Saccharomyces cerevisiae DAS1 (F-box protein DAS1)

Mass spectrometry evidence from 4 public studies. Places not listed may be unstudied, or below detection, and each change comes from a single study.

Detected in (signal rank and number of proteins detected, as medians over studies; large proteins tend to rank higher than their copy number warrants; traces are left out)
  meiotic cells — no. 1700 of 2600 (1 study)

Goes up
  Saccharomyces cerevisiae cells | 42 °C for 60 min vs 25 °C, Hsf1-depleted Msn2/4-deleted cells | quantified only in Mutant pellet 42C (n=3)
  whole cells of Saccharomyces cerevisiae strain BY4741 | oleate vs glucose as carbon source | 2.7-fold (n=4)

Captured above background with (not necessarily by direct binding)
  anti-GFP pull-downs from Saccharomyces cerevisiae cells expressing GFP or GFP-Sgt1 | GFP-Sgt1 pull-down vs GFP alone, at 30 °C | 5.7-fold (n=4)
  anti-GFP pull-downs from Saccharomyces cerevisiae cells expressing GFP or GFP-Sgt1 | GFP-Sgt1 pull-down vs GFP alone, after heat shock at 42 °C for 30 min | 5.9-fold (n=4)